Title: Cationic metabolites in human MOLM-13 leukemia cells after 24 h of dTAG-13-induced SETD1A degradation

MOLM-13 is a human acute myeloid leukemia line. In these cells SETD1A, a histone H3K4 methyltransferase needed for AML cell survival, carries an FKBP12(F36V) tag. The study found that SETD1A keeps genes such as heme biosynthesis and DNA repair genes transcribed through a non-enzymatic role in releasing paused RNA polymerase II. The small molecule dTAG-13 binds this tag and recruits a ubiquitin ligase, so the protein is degraded within hours. Cells given dTAG-13 for 24 h were compared with cells given the DMSO vehicle, and their small polar cationic metabolites were measured by capillary electrophoresis time-of-flight mass spectrometry.

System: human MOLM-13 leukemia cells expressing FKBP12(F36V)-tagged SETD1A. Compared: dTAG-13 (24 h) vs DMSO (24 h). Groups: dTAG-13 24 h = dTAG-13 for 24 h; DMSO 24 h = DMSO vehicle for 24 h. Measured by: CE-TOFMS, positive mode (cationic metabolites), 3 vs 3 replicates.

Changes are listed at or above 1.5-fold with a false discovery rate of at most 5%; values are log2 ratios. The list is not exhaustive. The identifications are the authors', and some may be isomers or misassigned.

Of 58 compounds compared, 2 were higher and none lower in “dTAG-13 24 h” than in “DMSO 24 h”.

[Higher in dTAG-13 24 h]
  Glutamine | +1.4, 3/3 agree, q=0.008
  AICAR | +0.8, 3/3 agree, q=0.01

Glutamine and AICAR, an intermediate of de novo purine synthesis, rise after SETD1A loss. The same shift appears more strongly after 48 h of treatment. SETD1A degradation is reported to impair mitochondrial respiration, and this may affect how the cells use glutamine.